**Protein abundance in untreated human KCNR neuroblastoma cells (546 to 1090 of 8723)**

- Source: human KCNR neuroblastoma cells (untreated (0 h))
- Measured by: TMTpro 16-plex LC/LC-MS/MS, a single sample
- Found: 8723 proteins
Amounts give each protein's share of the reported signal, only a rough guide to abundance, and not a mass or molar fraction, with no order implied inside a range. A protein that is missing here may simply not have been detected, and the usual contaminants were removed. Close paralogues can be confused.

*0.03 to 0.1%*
- AFG2A – ATPase family gene 2 protein homolog A
- CDC5L – Cell division cycle 5-like protein
- CLTA – Clathrin light chain A
- GNAI2 – Guanine nucleotide-binding protein G(i) subunit alpha-2
- GNAI3 – Guanine nucleotide-binding protein G(i) subunit alpha-3
- KIF5C – Kinesin heavy chain isoform 5C
- LONP1 – Lon protease homolog, mitochondrial
- MTCH2 – Mitochondrial carrier homolog 2
- PDS5A – Sister chromatid cohesion protein PDS5 homolog A
- PYGB – Glycogen phosphorylase, brain form
- RPL18 – Large ribosomal subunit protein eL18
- RTN1 – Reticulon-1
- SEC31A – Protein transport protein Sec31A
- SPTBN1 – Spectrin beta chain, non-erythrocytic 1
- TAGLN3 – Transgelin-3

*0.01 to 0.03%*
- A0A1W2PNV4 – Actin-related protein 2/3 complex subunit 1A
- A8K7N0 – 60S ribosomal protein L14
- ABCE1 – ATP-binding cassette sub-family E member 1
- ACADM – Medium-chain specific acyl-CoA dehydrogenase, mitochondrial
- ACADVL – Very long-chain specific acyl-CoA dehydrogenase, mitochondrial
- ACIN1 – Apoptotic chromatin condensation inducer in the nucleus
- ACTN1 – Alpha-actinin-1
- ACTR3 – Actin-related protein 3
- ADH5 – Alcohol dehydrogenase class-3
- ADK – Adenosine kinase
- ADNP – Activity-dependent neuroprotector homeobox protein
- ADSS2 – Adenylosuccinate synthetase isozyme 2
- AFG3L2 – Mitochondrial inner membrane m-AAA protease component AFG3L2
- AHNAK – Neuroblast differentiation-associated protein AHNAK
- AHSA1 – Activator of 90 kDa heat shock protein ATPase homolog 1
- AIFM1 – Apoptosis-inducing factor 1, mitochondrial
- AIMP1 – Aminoacyl tRNA synthase complex-interacting multifunctional protein 1
- AIMP2 – Aminoacyl tRNA synthase complex-interacting multifunctional protein 2
- AK1 – Adenylate kinase isoenzyme 1
- AK2 – Adenylate kinase 2, mitochondrial
- AKR1A1 – Aldo-keto reductase family 1 member A1
- ANP32E – Acidic leucine-rich nuclear phosphoprotein 32 family member E
- ANXA5 – Annexin A5
- AP3B2 – AP-3 complex subunit beta-2
- AP3M1 – AP-3 complex subunit mu-1
- AP3M2 – AP-3 complex subunit mu-2
- API5 – Apoptosis inhibitor 5
- ARCN1 – Coatomer subunit delta
- ARF1 – ADP-ribosylation factor 1
- ARF5 – ADP-ribosylation factor 5
- ARFIP1 – Arfaptin-1
- ARGLU1 – Arginine and glutamate-rich protein 1
- ARHGAP1 – Rho GTPase-activating protein 1
- ARHGDIA – Rho GDP-dissociation inhibitor 1
- ARPC1A – Actin-related protein 2/3 complex subunit 1A
- ARPC3 – Actin-related protein 2/3 complex subunit 3
- ARPC4 – Actin-related protein 2/3 complex subunit 4
- ARPC5 – Actin-related protein 2/3 complex subunit 5
- ASS1 – Argininosuccinate synthase
- ATAD3A – ATPase family AAA domain-containing protein 3A
- ATAD3B – ATPase family AAA domain-containing protein 3B
- ATIC – Bifunctional purine biosynthesis protein ATIC
- ATP1A1 – Sodium/potassium-transporting ATPase subunit alpha-1
- ATP1A3 – Sodium/potassium-transporting ATPase subunit alpha-3
- ATP1B1 – Sodium/potassium-transporting ATPase subunit beta-1
- ATP2A3 – Sarcoplasmic/endoplasmic reticulum calcium ATPase 3
- ATP5F1D – ATP synthase F(1) complex subunit delta, mitochondrial
- ATP5IF1 – ATPase inhibitor, mitochondrial
- ATP5PF – ATP synthase peripheral stalk subunit F6, mitochondrial
- B3KT18 – Glutamate dehydrogenase
- B3KXJ0 – Neurofilament light polypeptide
- B4DGB3 – Kinesin light chain
- B4DNA3 – Adenylyl cyclase-associated protein
- B4DPT4 – cDNA FLJ59732, highly similar to Septin-6
- BANF1 – Barrier-to-autointegration factor
- BASP1 – Brain acid soluble protein 1
- BCLAF1 – Bcl-2-associated transcription factor 1
- BOP1 – Ribosome biogenesis protein BOP1
- BTF3L4 – Transcription factor BTF3 homolog 4
- BYSL – Bystin
- CAB39 – Calcium-binding protein 39
- CACNA2D1 – Voltage-dependent calcium channel subunit alpha-2/delta-1
- CAD – Multifunctional protein CAD
- CALU – Calumenin
- CAP1 – Adenylyl cyclase-associated protein 1
- CAPRIN1 – Caprin-1
- CARM1 – Histone-arginine methyltransferase CARM1
- CASP8AP2 – CASP8-associated protein 2
- CAT – Catalase
- CBR1 – Carbonyl reductase [NADPH] 1
- CBS – Cystathionine beta-synthase
- CBX5 – Chromobox protein homolog 5
- CCDC124 – Coiled-coil domain-containing protein 124
- CCT6A – T-complex protein 1 subunit zeta
- CCT6B – T-complex protein 1 subunit zeta-2
- CENPV – Centromere protein V
- CEP170 – Centrosomal protein of 170 kDa
- CHCHD3 – MICOS complex subunit MIC19
- CHD3 – Chromodomain-helicase-DNA-binding protein 3
- CHD4 – Chromodomain-helicase-DNA-binding protein 4
- CHERP – Calcium homeostasis endoplasmic reticulum protein
- CHMP4B – Charged multivesicular body protein 4b
- CISD2 – CDGSH iron-sulfur domain-containing protein 2
- CKAP5 – Cytoskeleton-associated protein 5
- CLASP1 – CLIP-associating protein 1
- CLTB – Clathrin light chain B
- CMBL – Carboxymethylenebutenolidase homolog
- CMPK1 – UMP-CMP kinase
- CNDP2 – Cytosolic non-specific dipeptidase
- CNN3 – Calponin-3
- CNOT1 – CCR4-NOT transcription complex subunit 1
- CNPY3 – Protein canopy homolog 3
- COMT – Catechol O-methyltransferase
- COPA – Coatomer subunit alpha
- COPG2 – Coatomer subunit gamma-2
- CORO1A – Coronin-1A
- COX4I1 – Cytochrome c oxidase subunit 4 isoform 1, mitochondrial
- CPE – Carboxypeptidase E
- CPLX1 – Complexin-1
- CPNE3 – Copine-3
- CPSF6 – Cleavage and polyadenylation specificity factor subunit 6
- CRABP1 – Cellular retinoic acid-binding protein 1
- CSNK1A1 – Casein kinase I isoform alpha
- CTBP1 – C-terminal-binding protein 1
- CTBP2 – C-terminal-binding protein 2
- CTPS1 – CTP synthase 1
- CTTN – Src substrate cortactin
- CUL1 – Cullin-1
- CYCS – Cytochrome c
- DAP – Death-associated protein 1
- DAZAP1 – DAZ-associated protein 1
- DBN1 – Drebrin
- DBNL – Drebrin-like protein
- DCLK1 – Serine/threonine-protein kinase DCLK1
- DCLK2 – Serine/threonine-protein kinase DCLK2
- DCTN1 – Dynactin subunit 1
- DCTPP1 – dCTP pyrophosphatase 1
- DDOST – Dolichyl-diphosphooligosaccharide--protein glycosyltransferase 48 kDa subunit
- DDX1 – ATP-dependent RNA helicase DDX1
- DDX24 – ATP-dependent RNA helicase DDX24
- DDX27 – Probable ATP-dependent RNA helicase DDX27
- DDX3X – ATP-dependent RNA helicase DDX3X
- DDX42 – ATP-dependent RNA helicase DDX42
- DDX46 – Probable ATP-dependent RNA helicase DDX46
- DDX52 – Probable ATP-dependent RNA helicase DDX52
- DEK – Protein DEK
- DENR – Density-regulated protein
- DHX15 – ATP-dependent RNA helicase DHX15
- DIABLO – Diablo IAP-binding mitochondrial protein
- DKC1 – H/ACA ribonucleoprotein complex subunit DKC1
- DKFZp781L0540 – Uncharacterized protein DKFZp781L0540
- DNAJB1 – DnaJ homolog subfamily B member 1
- DNAJC8 – DnaJ homolog subfamily C member 8
- DNM1L – Dynamin-1-like protein
- DNM2 – Dynamin-2
- DNM3 – Dynamin-3
- DNMT1 – DNA (cytosine-5)-methyltransferase 1
- DOCK7 – Dedicator of cytokinesis protein 7
- DPYS – Dihydropyrimidinase
- DPYSL4 – Dihydropyrimidinase-related protein 4
- DTYMK – Thymidylate kinase
- DYNC1LI1 – Cytoplasmic dynein 1 light intermediate chain 1
- DYNC1LI2 – Cytoplasmic dynein 1 light intermediate chain 2
- E7EVH7 – Kinesin light chain
- EBNA1BP2 – Probable rRNA-processing protein EBP2
- ECH1 – Delta(3,5)-Delta(2,4)-dienoyl-CoA isomerase, mitochondrial
- EIF2A – Eukaryotic translation initiation factor 2A
- EIF2AK2 – Interferon-induced, double-stranded RNA-activated protein kinase
- EIF2B3 – Translation initiation factor eIF2B subunit gamma
- EIF2S1 – Eukaryotic translation initiation factor 2 subunit 1
- EIF2S2 – Eukaryotic translation initiation factor 2 subunit 2
- EIF2S3 – Eukaryotic translation initiation factor 2 subunit 3
- EIF3D – Eukaryotic translation initiation factor 3 subunit D
- EIF3E – Eukaryotic translation initiation factor 3 subunit E
- EIF3H – Eukaryotic translation initiation factor 3 subunit H
- EIF3J – Eukaryotic translation initiation factor 3 subunit J
- EIF3L – Eukaryotic translation initiation factor 3 subunit L
- EIF4B – Eukaryotic translation initiation factor 4B
- EIF4G1 – Eukaryotic translation initiation factor 4 gamma 1
- EIF4H – Eukaryotic translation initiation factor 4H
- ELAVL1 – ELAV-like protein 1
- ELOB – Elongin-B
- ELOC – Elongin-C
- ENAH – Protein enabled homolog
- ERP44 – Endoplasmic reticulum resident protein 44
- ETF1 – Eukaryotic peptide chain release factor subunit 1
- F8VP03 – DUF3456 domain-containing protein
- F8W031 – DUF3456 domain-containing protein
- FAM98A – Protein FAM98A
- FAM98B – Protein FAM98B
- FBL – rRNA 2'-O-methyltransferase fibrillarin
- FDXR – NADPH:adrenodoxin oxidoreductase, mitochondrial
- FLNA – Filamin-A
- FLNC – Filamin-C
- FLOT1 – Flotillin-1
- FMR1 – Fragile X messenger ribonucleoprotein 1
- FTO – Alpha-ketoglutarate-dependent dioxygenase FTO
- FTSJ3 – pre-rRNA 2'-O-ribose RNA methyltransferase FTSJ3
- FXR2 – RNA-binding protein FXR2
- FXR2_7518068_746aa
- G3BP1 – Ras GTPase-activating protein-binding protein 1
- G6PD – Glucose-6-phosphate 1-dehydrogenase
- GABARAPL2 – Gamma-aminobutyric acid receptor-associated protein-like 2
- GALNT2 – Polypeptide N-acetylgalactosaminyltransferase 2
- GFPT1 – Glutamine--fructose-6-phosphate aminotransferase [isomerizing] 1
- GGH – Gamma-glutamyl hydrolase
- GLG1 – Golgi apparatus protein 1
- GLOD4 – Glyoxalase domain-containing protein 4
- GLS – Glutaminase kidney isoform, mitochondrial
- GLUD1 – Glutamate dehydrogenase 1, mitochondrial
- GMPS – GMP synthase [glutamine-hydrolyzing]
- GNAO1 – Guanine nucleotide-binding protein G(o) subunit alpha
- GNAS – Guanine nucleotide-binding protein G(s) subunit alpha isoforms short
- GNB1 – Guanine nucleotide-binding protein G(I)/G(S)/G(T) subunit beta-1
- GNB2 – Guanine nucleotide-binding protein G(I)/G(S)/G(T) subunit beta-2
- GNB3 – Guanine nucleotide-binding protein G(I)/G(S)/G(T) subunit beta-3
- GNL3 – Guanine nucleotide-binding protein-like 3
- GPRIN1 – G protein-regulated inducer of neurite outgrowth 1
- GPS1 – COP9 signalosome complex subunit 1
- GSS – Glutathione synthetase
- GSTO1 – Glutathione S-transferase omega-1
- GTF2A2 – Transcription initiation factor IIA subunit 2
- GTF2I – General transcription factor II-I
- GTPBP4 – GTP-binding protein 4
- H0YHG0 – DnaJ homolog subfamily C member 14
- HARS1 – Histidine--tRNA ligase, cytoplasmic
- HARS2 – Histidine--tRNA ligase, mitochondrial
- HAX1 – HCLS1-associated protein X-1
- HDAC1 – Histone deacetylase 1
- HDHD5 – Haloacid dehalogenase-like hydrolase domain-containing 5
- HDLBP – Vigilin
- HK2 – Hexokinase-2
- HMGB1 – High mobility group protein B1
- HNRNPD – Heterogeneous nuclear ribonucleoprotein D0
- HNRNPDL – Heterogeneous nuclear ribonucleoprotein D-like
- HNRNPF – Heterogeneous nuclear ribonucleoprotein F
- HNRNPH1 – Heterogeneous nuclear ribonucleoprotein H
- HNRNPH3 – Heterogeneous nuclear ribonucleoprotein H3
- HNRNPLL – Heterogeneous nuclear ribonucleoprotein L-like
- HNRNPUL2 – Heterogeneous nuclear ribonucleoprotein U-like protein 2
- HSD17B4 – Peroxisomal multifunctional enzyme type 2
- HSP90AA5P – Putative heat shock protein HSP 90-alpha A5
- HSPA4L – Heat shock 70 kDa protein 4L
- HTATSF1 – 17S U2 SnRNP complex component HTATSF1
- HUWE1 – E3 ubiquitin-protein ligase HUWE1
- ILF2 – Interleukin enhancer-binding factor 2
- IMPDH1 – Inosine-5'-monophosphate dehydrogenase 1
- IPO5 – Importin-5
- IPO7 – Importin-7
- IRGQ – Immunity-related GTPase family Q protein
- IST1 – IST1 homolog
- ITGB1 – Integrin beta-1
- ITPR2 – Inositol 1,4,5-trisphosphate-gated calcium channel ITPR2
- KARS1 – Lysine--tRNA ligase
- KHDRBS3 – KH domain-containing, RNA-binding, signal transduction-associated protein 3
- KHDRBS3_136469737_470aa
- KIF2A – Kinesin-like protein KIF2A
- KIF2A_61602173_748aa
- KIF5A – Kinesin heavy chain isoform 5A
- KLC1 – Kinesin light chain 1
- KPNA3 – Importin subunit alpha-4
- KPNA4 – Importin subunit alpha-3
- KTN1 – Kinectin
- LANCL1 – Glutathione S-transferase LANCL1
- LARP1 – La-related protein 1
- LASP1 – LIM and SH3 domain protein 1
- LCLAT1 – Lysocardiolipin acyltransferase 1
- LETM1 – Mitochondrial proton/calcium exchanger protein
- LIG3 – DNA ligase 3
- LMAN1 – Protein ERGIC-53
- LMNA – Prelamin-A/C
- LRRC40 – Leucine-rich repeat-containing protein 40
- LTA4H – Leukotriene A-4 hydrolase
- M0QYT0 – RRM domain-containing protein
- MAGED2 – Melanoma-associated antigen D2
- MAP2 – Microtubule-associated protein
- MAP2K1 – Dual specificity mitogen-activated protein kinase kinase 1
- MAP2K2 – Dual specificity mitogen-activated protein kinase kinase 2
- MAP2K6 – Dual specificity mitogen-activated protein kinase kinase 6
- MAP4K4 – Mitogen-activated protein kinase kinase kinase kinase 4
- MAPK1 – Mitogen-activated protein kinase 1
- MAPRE1 – Microtubule-associated protein RP/EB family member 1
- MARCKS – Myristoylated alanine-rich C-kinase substrate
- MARCKSL1 – MARCKS-related protein
- MARK3 – MAP/microtubule affinity-regulating kinase 3
- MAT2B – Methionine adenosyltransferase 2 subunit beta
- MBD3 – Methyl-CpG-binding domain protein 3
- MCM6 – DNA replication licensing factor MCM6
- MDN1 – Midasin
- METAP1 – Methionine aminopeptidase 1
- MINK1 – Misshapen-like kinase 1
- MKI67 – Proliferation marker protein Ki-67
- MSH6 – DNA mismatch repair protein Msh6
- MTA1 – Metastasis-associated protein MTA1
- MTA2 – Metastasis-associated protein MTA2
- MTA3 – Metastasis-associated protein MTA3
- MTHFD1L – Formyltetrahydrofolate synthetase
- MTREX – Exosome RNA helicase MTR4
- MYBBP1A – Myb-binding protein 1A
- MYCBP2 – E3 ubiquitin-protein ligase MYCBP2
- MYCN – N-myc proto-oncogene protein
- MYEF2 – Myelin expression factor 2
- MYH14 – Myosin-14
- MYO1B – Unconventional myosin-Ib
- NAA15 – N-alpha-acetyltransferase 15, NatA auxiliary subunit
- NAA16 – N-alpha-acetyltransferase 16, NatA auxiliary subunit
- NAP1L4 – NAP1L4/NUTM1D fusion protein
- NARS1 – Asparagine--tRNA ligase, cytoplasmic
- NAT10 – RNA cytidine acetyltransferase
- NAXE – NAD(P)H-hydrate epimerase
- NCS1 – Neuronal calcium sensor 1
- NDUFA2 – NADH dehydrogenase [ubiquinone] 1 alpha subcomplex subunit 2
- NDUFA4 – Cytochrome c oxidase subunit NDUFA4
- NDUFA8 – NADH dehydrogenase [ubiquinone] 1 alpha subcomplex subunit 8
- NDUFAB1 – Acyl carrier protein, mitochondrial
- NDUFB11 – NADH dehydrogenase [ubiquinone] 1 beta subcomplex subunit 11, mitochondrial
- NDUFB4 – NADH dehydrogenase [ubiquinone] 1 beta subcomplex subunit 4
- NDUFS2 – NADH dehydrogenase [ubiquinone] iron-sulfur protein 2, mitochondrial
- NDUFS3 – NADH dehydrogenase [ubiquinone] iron-sulfur protein 3, mitochondrial
- NDUFV2 – NADH dehydrogenase [ubiquinone] flavoprotein 2, mitochondrial
- NEFH – Neurofilament heavy polypeptide
- NEFL – Neurofilament light polypeptide
- NES – Nestin
- NIF3L1 – NIF3-like protein 1
- NLN – Neurolysin, mitochondrial
- NOC4L – Nucleolar complex protein 4 homolog
- NOL11 – Nucleolar protein 11
- NOP14 – Nucleolar protein 14
- NOP2 – 28S rRNA (cytosine(4447)-C(5))-methyltransferase
- NOP56 – Nucleolar protein 56
- NPLOC4 – Nuclear protein localization protein 4 homolog
- NSDHL – Sterol-4-alpha-carboxylate 3-dehydrogenase, decarboxylating
- NSF – Vesicle-fusing ATPase
- NSFL1C – NSFL1 cofactor p47
- NUCKS1 – Nuclear ubiquitous casein and cyclin-dependent kinase substrate 1
- NUDT21 – Cleavage and polyadenylation specificity factor subunit 5
- OPA1 – Dynamin-like GTPase OPA1, mitochondrial
- PAFAH1B1 – Platelet-activating factor acetylhydrolase IB subunit beta
- PAK2 – Serine/threonine-protein kinase PAK 2
- PALM – Paralemmin-1
- PARK7 – Parkinson disease protein 7
- PBRM1 – Protein polybromo-1
- PCBP2 – Poly(rC)-binding protein 2
- PCBP3 – Poly(rC)-binding protein 3
- PCNA – Proliferating cell nuclear antigen
- PDCD11 – Protein RRP5 homolog
- PDCD6IP – Programmed cell death 6-interacting protein
- PES1 – Pescadillo homolog
- PFDN1 – Prefoldin subunit 1
- PFDN2 – Prefoldin subunit 2
- PFKM – ATP-dependent 6-phosphofructokinase, muscle type
- PGAM1 – Phosphoglycerate mutase 1
- PGAM2 – Phosphoglycerate mutase 2
- PGAM5 – Serine/threonine-protein phosphatase PGAM5, mitochondrial
- PGD – 6-phosphogluconate dehydrogenase, decarboxylating
- PGM1 – Phosphoglucomutase-1
- PGRMC1 – Membrane-associated progesterone receptor component 1
- PGRMC2 – Membrane-associated progesterone receptor component 2
- PHF6 – PHD finger protein 6
- PITPNB – Phosphatidylinositol transfer protein beta isoform
- PLEC – Plectin
- PLOD3 – Multifunctional procollagen lysine hydroxylase and glycosyltransferase LH3
- PNN – Pinin
- POLD1 – DNA polymerase delta catalytic subunit
- POLDIP3 – Polymerase delta-interacting protein 3
- PPA2 – Inorganic pyrophosphatase 2, mitochondrial
- PPIE – Peptidyl-prolyl cis-trans isomerase E
- PPIF – Peptidyl-prolyl cis-trans isomerase F, mitochondrial
- PPM1G – Protein phosphatase 1G
- PPP1CB – Serine/threonine-protein phosphatase PP1-beta catalytic subunit
- PPP1R9B – Neurabin-2
- PPP2CA – Serine/threonine-protein phosphatase 2A catalytic subunit alpha isoform
- PPP2CB – Serine/threonine-protein phosphatase 2A catalytic subunit beta isoform
- PPP3CA – Protein phosphatase 3 catalytic subunit alpha
- PRKAR2A – cAMP-dependent protein kinase type II-alpha regulatory subunit
- PRPF3 – U4/U6 small nuclear ribonucleoprotein Prp3
- PRPF38B – Pre-mRNA-splicing factor 38B
- PRPF4 – U4/U6 small nuclear ribonucleoprotein Prp4
- PRPF40A – Pre-mRNA-processing factor 40 homolog A
- PRPF40B – Pre-mRNA-processing factor 40 homolog B
- PRPF6 – Pre-mRNA-processing factor 6
- PRPF8 – Pre-mRNA-processing-splicing factor 8
- PRPS2 – Ribose-phosphate pyrophosphokinase 2
- PRPSAP1 – Phosphoribosyl pyrophosphate synthase-associated protein 1
- PRRC2A – Protein PRRC2A
- PSMA1 – Proteasome subunit alpha type-1
- PSMA4 – Proteasome subunit alpha type-4
- PSMB1 – Proteasome subunit beta type-1
- PSMB5 – Proteasome subunit beta type-5
- PSMB7 – Proteasome subunit beta type-7
- PSMC6 – 26S proteasome regulatory subunit 10B
- PSMD13 – 26S proteasome non-ATPase regulatory subunit 13
- PSMD14 – 26S proteasome non-ATPase regulatory subunit 14
- PSMD2 – 26S proteasome non-ATPase regulatory subunit 2
- PSMD3 – 26S proteasome non-ATPase regulatory subunit 3
- PSMD6 – 26S proteasome non-ATPase regulatory subunit 6
- PSMD8 – 26S proteasome non-ATPase regulatory subunit 8
- PTGES3L-AARSD1 – PTGES3L-AARSD1 readthrough
- PUF60 – Poly(U)-binding-splicing factor PUF60
- PURA – Transcriptional activator protein Pur-alpha
- PYCR2 – Pyrroline-5-carboxylate reductase 2
- Q59EJ5 – Glutathione S-transferase
- Q8NFH9 – MLL/SEPTIN6 fusion protein
- Q96MD3 – cDNA FLJ32537 fis, clone SMINT2000400, highly similar to Homo sapiens FRG1 mRNA
- QARS1 – Glutamine--tRNA ligase
- RAB10 – Ras-related protein Rab-10
- RAB3A – Ras-related protein Rab-3A
- RAB3B – Ras-related protein Rab-3B
- RAB3D – Ras-related protein Rab-3D
- RAB4A – Ras-related protein Rab-4A
- RAB6A – Ras-related protein Rab-6A
- RAB6B – Ras-related protein Rab-6B
- RAB8A – Ras-related protein Rab-8A
- RAC1 – Ras-related C3 botulinum toxin substrate 1
- RAC2 – Ras-related C3 botulinum toxin substrate 2
- RAC3 – Ras-related C3 botulinum toxin substrate 3
- RANBP2 – E3 SUMO-protein ligase RanBP2
- RANBP2_109335999_3245aa
- RARS1 – Arginine--tRNA ligase, cytoplasmic
- RBBP7 – Histone-binding protein RBBP7
- RBM12 – RNA-binding protein 12
- RBM25 – RNA-binding protein 25
- RBP1 – Retinol-binding protein 1
- RECQL – ATP-dependent DNA helicase Q1
- RFC4 – Replication factor C subunit 4
- RNH1 – Ribonuclease inhibitor
- RPF2 – Ribosome production factor 2 homolog
- RPL14 – Large ribosomal subunit protein eL14
- RPL18A – Large ribosomal subunit protein eL20
- RPL21 – Large ribosomal subunit protein eL21
- RPL22 – Large ribosomal subunit protein eL22
- RPL22L1 – Ribosomal protein eL22-like
- RPL26 – Large ribosomal subunit protein uL24
- RPL30 – Large ribosomal subunit protein eL30
- RPL38 – Large ribosomal subunit protein eL38
- RPS12 – Small ribosomal subunit protein eS12
- RPS15A – Small ribosomal subunit protein uS8
- RPS5 – Small ribosomal subunit protein uS7
- RSF1 – Remodeling and spacing factor 1
- RSL1D1 – Ribosomal L1 domain-containing protein 1
- RTCB – RNA-splicing ligase RtcB homolog
- RTN3 – Reticulon-3
- RTN4 – Reticulon-4
- RTRAF – RNA transcription, translation and transport factor protein
- RUFY3 – Protein RUFY3
- SAE1 – SUMO-activating enzyme subunit 1
- SAFB2 – Scaffold attachment factor B2
- SAMHD1 – Deoxynucleoside triphosphate triphosphohydrolase SAMHD1
- SARNP – SAP domain-containing ribonucleoprotein
- SART1 – U4/U6.U5 tri-snRNP-associated protein 1
- SART3 – Spliceosome associated factor 3, U4/U6 recycling protein
- SBDS – Ribosome maturation protein SBDS
- SCG2 – Secretogranin-2
- SCRN1 – Secernin-1
- SEC11A – Signal peptidase complex catalytic subunit SEC11A
- SEC24D – Protein transport protein Sec24D
- SELENOH – Selenoprotein H
- SEPTIN11 – Septin-11
- SEPTIN8 – Septin-8
- SERBP1 – SERPINE1 mRNA-binding protein 1
- SF3A1 – Splicing factor 3A subunit 1
- SF3A2 – Splicing factor 3A subunit 2
- SF3B1 – Splicing factor 3B subunit 1
- SF3B3 – Splicing factor 3B subunit 3
- SGTA – Small glutamine-rich tetratricopeptide repeat-containing protein alpha
- SH3GL1 – Endophilin-A2
- SLC25A13 – Electrogenic aspartate/glutamate antiporter SLC25A13, mitochondrial
- SLC25A24 – Mitochondrial adenyl nucleotide antiporter SLC25A24
- SLC35F6 – Solute carrier family 35 member F6
- SLC3A2 – Amino acid transporter heavy chain SLC3A2
- SMARCA1 – SWI/SNF-related matrix-associated actin-dependent regulator of chromatin subfamily A member 1
- SMARCC1 – SWI/SNF complex subunit SMARCC1
- SMARCC2 – SWI/SNF complex subunit SMARCC2
- SMC2 – Structural maintenance of chromosomes protein 2
- SMC3 – Structural maintenance of chromosomes protein 3
- SMCHD1 – Structural maintenance of chromosomes flexible hinge domain-containing protein 1
- SNRNP40 – U5 small nuclear ribonucleoprotein 40 kDa protein
- SNRNP70 – U1 small nuclear ribonucleoprotein 70 kDa
- SNRPG – Small nuclear ribonucleoprotein G
- SNW1 – SNW domain-containing protein 1
- SOD2 – Superoxide dismutase [Mn], mitochondrial
- SORD – Sorbitol dehydrogenase
- SPTBN2 – Spectrin beta chain, non-erythrocytic 2
- SRP14 – Signal recognition particle 14 kDa protein
- SRP68 – Signal recognition particle subunit SRP68
- SRP72 – Signal recognition particle subunit SRP72
- SRPK1 – SRSF protein kinase 1
- SRPK2 – SRSF protein kinase 2
- SRRT – Serrate RNA effector molecule homolog
- SRSF10 – Serine/arginine-rich splicing factor 10
- STAG2 – Cohesin subunit SA-2
- STAU1 – Double-stranded RNA-binding protein Staufen homolog 1
- STK39 – Non-specific serine/threonine protein kinase
- STMN4 – Stathmin-4
- STRBP – Spermatid perinuclear RNA-binding protein
- STT3A – Dolichyl-diphosphooligosaccharide--protein glycosyltransferase subunit STT3A
- SUGP2 – SURP and G-patch domain-containing protein 2
- SUPT5H – Transcription elongation factor SPT5
- SYNE2 – Nesprin-2
- T2DQ69 – MAP3K3/DDX42 fusion protein 1
- TAF15 – TATA-binding protein-associated factor 2N
- Tag-143 – customer FKBP
- TAGLN2 – Transgelin-2
- TALDO1 – Transaldolase
- TARDBP – TAR DNA-binding protein 43
- TARS1 – Threonine--tRNA ligase 1, cytoplasmic
- TBL3 – Transducin beta-like protein 3
- TBRG4 – FAST kinase domain-containing protein 4
- TCERG1 – Transcription elongation regulator 1
- TCOF1 – Treacle protein
- TFAM – Transcription factor A, mitochondrial
- THRAP3 – Thyroid hormone receptor-associated protein 3
- TIPRL – TIP41-like protein
- TLN1 – Talin-1
- TMED7 – Transmembrane emp24 domain-containing protein 7
- TMEM43 – Transmembrane protein 43
- TNIK – TRAF2 and NCK-interacting protein kinase
- TNPO1 – Transportin-1
- TPP2 – Tripeptidyl-peptidase 2
- TPR – Nucleoprotein TPR
- TRAP1 – Heat shock protein 75 kDa, mitochondrial
- TRNT1 – CCA tRNA nucleotidyltransferase 1, mitochondrial
- TTN – Titin
- TUBB4A – Tubulin beta-4A chain
- TXNDC5 – Thioredoxin domain-containing protein 5
- UBA2 – SUMO-activating enzyme subunit 2
- UBE2E2 – Ubiquitin-conjugating enzyme E2 E2
- UBE2V1 – Ubiquitin-conjugating enzyme E2 variant 1
- UMPS – Uridine 5'-monophosphate synthase
- UPF1 – Regulator of nonsense transcripts 1
- UQCRC1 – Cytochrome b-c1 complex subunit 1, mitochondrial
- UQCRC2 – Cytochrome b-c1 complex subunit 2, mitochondrial
- USP14 – Ubiquitin carboxyl-terminal hydrolase 14
- USP5 – Ubiquitin carboxyl-terminal hydrolase 5
- VAPA – Vesicle-associated membrane protein-associated protein A
- VCL – Vinculin
- VGF – Neurosecretory protein VGF
- VPS4A – Vacuolar protein sorting-associated protein 4A
- VPS4B – Vacuolar protein sorting-associated protein 4B
- WDR5 – WD repeat-containing protein 5
- WDR82 – WD repeat-containing protein 82
- XPO1 – Exportin-1
- XRCC1 – DNA repair protein XRCC1
- XRCC5 – X-ray repair cross-complementing protein 5
- XRN2 – 5'-3' exoribonuclease 2
- ZC3H15 – Zinc finger CCCH domain-containing protein 15
- ZC3H18 – Zinc finger CCCH domain-containing protein 18
- ZNF512 – Zinc finger protein 512
- ZNF638 – Zinc finger protein 638
- ZNF831 – Zinc finger protein 831